moeA1, Molybdopterin molybdenumtransferase, Pseudomonas aeruginosa [Q9HX99]

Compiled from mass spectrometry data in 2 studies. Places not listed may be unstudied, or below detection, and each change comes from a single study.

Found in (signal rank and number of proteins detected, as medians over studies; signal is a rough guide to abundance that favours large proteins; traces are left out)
• cultured cells (Pseudomonas aeruginosa with Pseudomonas phage WCHPA-P1): #670 of 3400 (1 study)

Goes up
• oxaborole-resistant mutant 5 vs wild type, in Pseudomonas aeruginosa cultured in LB medium to early stationary phase: quantified only in Mutant 5 (n=4)
• oxaborole-resistant mutant 10 vs wild type, in Pseudomonas aeruginosa cultured in LB medium to early stationary phase: quantified only in Mutant 10 (n=4)
• oxaborole-resistant mutant 11 vs wild type, in Pseudomonas aeruginosa cultured in LB medium to early stationary phase: quantified only in Mutant 11 (n=4)